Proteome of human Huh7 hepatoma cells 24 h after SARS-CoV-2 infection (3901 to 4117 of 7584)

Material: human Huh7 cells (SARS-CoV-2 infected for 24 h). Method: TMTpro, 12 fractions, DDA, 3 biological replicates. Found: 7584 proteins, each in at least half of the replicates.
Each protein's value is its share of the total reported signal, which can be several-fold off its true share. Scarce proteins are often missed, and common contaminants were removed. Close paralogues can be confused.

gene	accession	abundance (ppm)
POLR2F	P61218	19
ACTR10	Q9NZ32	19
CCL20	P78556	19
TRIP4	Q15650	19
CMBL	Q96DG6	19
NCOA6	Q14686	19
PLA2G12B	Q9BX93	19
AK5	Q9Y6K8	19
PPP1R9B	Q96SB3	19
ABCC4	O15439	19
RPP30	P78346	19
MPP2	Q14168	19
MCAM	P43121	19
UBQLN2	Q9UHD9	19
WASHC4	Q2M389	19
PLCB3	Q01970	19
GOLPH3	Q9H4A6	19
KIF3B	O15066	19
MAP2K7	O14733	19
ACAD10	Q6JQN1	19
LNPEP	Q9UIQ6	19
TPMT	P51580	19
ADPRS	Q9NX46	19
ENOPH1	Q9UHY7	19
SLC39A10	Q9ULF5	19
UHRF2	Q96PU4	19
STK38	Q15208	19
HAUS4	Q9H6D7	19
H6PD	O95479	19
TTC27	Q6P3X3	19
MERTK	Q12866	19
AMT	P48728	19
COG7	P83436	19
DHRS13	Q6UX07	19
SERPING1	P05155	19
RBM38	Q9H0Z9	19
ELP4	Q96EB1	19
COPS8	Q99627	19
CEPT1	Q9Y6K0	19
SLC2A3	P11169	19
CRYZL1	O95825	19
LGMN	Q99538	19
LSM8	O95777	19
COMMD3	Q9UBI1	19
ERG28	Q9UKR5	19
TAF2	Q6P1X5	19
TSPAN3	O60637	19
ZNF24	P17028	19
NUB1	Q9Y5A7	19
MAP4K5	Q9Y4K4	19
RPUSD3	Q6P087	19
SKP2	Q13309	19
CDK6	Q00534	19
B3GALT6	Q96L58	19
CD9	P21926	19
ATRAID	Q6UW56	19
TRAPPC4	Q9Y296	19
RMND1	Q9NWS8	19
XRCC4	Q13426	19
FAM169A	Q9Y6X4	19
REEP3	Q6NUK4	19
GPX4	P36969	19
SLC25A17	O43808	19
STX8	Q9UNK0	18
ALG11	Q2TAA5	18
EIF4ENIF1	Q9NRA8	18
TNPO2	O14787	18
MPV17L2	Q567V2	18
LRIF1	Q5T3J3	18
DOCK4	Q8N1I0	18
FKBP7	Q9Y680	18
CSTF2T	Q9H0L4	18
ECSIT	Q9BQ95	18
LPP	Q93052	18
IRF2BPL	Q9H1B7	18
CABIN1	Q9Y6J0	18
OSBPL9	Q96SU4	18
DNAJC17	Q9NVM6	18
ASCC1	Q8N9N2	18
PNKP	Q96T60	18
MICAL3	Q7RTP6	18
TMEM205	Q6UW68	18
FCF1	Q9Y324	18
TBC1D9B	Q66K14	18
NFRKB	Q6P4R8	18
ANAPC4	Q9UJX5	18
PI4KB	Q9UBF8	18
HIP1	O00291	18
UBXN7	O94888	18
NME2P1	O60361	18
DNAJC5	Q9H3Z4	18
HDHD3	Q9BSH5	18
APC	P25054	18
CETN3	O15182	18
BLTP3B	A0JNW5	18
FNBP4	Q8N3X1	18
SLC38A3	Q99624	18
YIPF6	Q96EC8	18
PDF	Q9HBH1	18
PSMG2	Q969U7	18
POLE3	Q9NRF9	18
PHF2	O75151	18
TADA3	O75528	18
OTUD4	Q01804	18
TRAPPC6B	Q86SZ2	18
LDAH	Q9H6V9	18
GTF2A2	P52657	18
PFDN1	O60925	18
USP13	Q92995	18
MCUR1	Q96AQ8	18
CCDC97	Q96F63	18
SH3TC1	Q8TE82	18
DBR1	Q9UK59	18
IGF1R	P08069	18
SLC35A2	P78381	18
C8orf33	Q9H7E9	18
TRMU	O75648	18
DIS3L2	Q8IYB7	18
ZCCHC3	Q9NUD5	18
AFF4	Q9UHB7	18
ARF5	P84085	18
OSGEP	Q9NPF4	18
TMEM87A	Q8NBN3	18
LRRC8D	Q7L1W4	18
MTRR	Q9UBK8	18
COMMD4	Q9H0A8	18
ELMO2	Q96JJ3	18
CENPE	Q02224	18
DPH2	Q9BQC3	18
ABCC1	P33527	18
DYNLT1	P63172	18
SNF8	Q96H20	18
GTF2H4	Q92759	18
POP4	O95707	18
MFSD10	Q14728	18
RIOK1	Q9BRS2	18
ZNF592	Q92610	18
DR1	Q01658	18
SNX33	Q8WV41	18
TSR2	Q969E8	18
CCDC167	Q9P0B6	18
CDC6	Q99741	18
UBE2G2	P60604	18
TLK2	Q86UE8	17
CRLF3	Q8IUI8	17
OGA	O60502	17
ATP6V1G1	O75348	17
CASP3	P42574	17
LZTFL1	Q9NQ48	17
FUCA2	Q9BTY2	17
UBR1	Q8IWV7	17
AKT2	P31751	17
MRI1	Q9BV20	17
MRPS18A	Q9NVS2	17
HSD17B7	P56937	17
UBE2J2	Q8N2K1	17
RELA	Q04206	17
ITCH	Q96J02	17
MCEE	Q96PE7	17
PLXND1	Q9Y4D7	17
EXD2	Q9NVH0	17
NAT8	Q9UHE5	17
GRPEL2	Q8TAA5	17
RPS6KA1	Q15418	17
SMPDL3A	Q92484	17
STRN4	Q9NRL3	17
MYO5A	Q9Y4I1	17
NMNAT1	Q9HAN9	17
MRPL54	Q6P161	17
MAN1A2	O60476	17
SNX4	O95219	17
HECTD3	Q5T447	17
SLBP	Q14493	17
MAP2K6	P52564	17
RRAGA	Q7L523	17
SMG8	Q8ND04	17
GOLGA1	Q92805	17
VPS4A	Q9UN37	17
YIF1A	O95070	17
RPS27L	Q71UM5	17
MLH1	P40692	17
PRMT7	Q9NVM4	17
MBLAC2	Q68D91	17
NABP2	Q9BQ15	17
ARAP1	Q96P48	17
KIF1B	O60333	17
L3MBTL2	Q969R5	17
CCNA2	P20248	17
ATF2	P15336	17
SRC	P12931	17
PDCD2L	Q9BRP1	17
ALG9	Q9H6U8	17
CERT1	Q9Y5P4	17
GLMN	Q92990	17
LYRM2	Q9NU23	17
USP34	Q70CQ2	17
NGLY1	Q96IV0	17
RSRC2	Q7L4I2	17
PTRHD1	Q6GMV3	17
POLG2	Q9UHN1	17
WEE1	P30291	17
CACTIN	Q8WUQ7	17
GSN	P06396	17
ISG15	P05161	17
GTPBP8	Q8N3Z3	17
CHTF18	Q8WVB6	17
DENND4A	Q7Z401	17
STAU2	Q9NUL3	17
DPY19L1	Q2PZI1	17
MTM1	Q13496	17
MED12	Q93074	17
RETREG3	Q86VR2	17
PKN1	Q16512	17
KCTD15	Q96SI1	17
AAR2	Q9Y312	17
SIPA1L1	O43166	17
HNF1A	P20823	16